## Transcriptional coregulator SSA1 (CNAG_01750) in Cryptococcus neoformans

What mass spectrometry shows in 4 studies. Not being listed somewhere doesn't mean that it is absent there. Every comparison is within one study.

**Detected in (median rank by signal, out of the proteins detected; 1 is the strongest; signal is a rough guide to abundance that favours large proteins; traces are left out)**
cultured cells	#160 of 2700 (3 studies, 96 to 300)

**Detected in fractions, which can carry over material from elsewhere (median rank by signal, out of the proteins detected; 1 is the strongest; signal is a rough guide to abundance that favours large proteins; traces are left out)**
cultured cells, cytoplasm	#160 of 820 (1 study)

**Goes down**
DMEM at 37°C and 5% CO2 vs YPD at 30°C, wild type — Cryptococcus neoformans KN99 cells — 2.6x (n=4)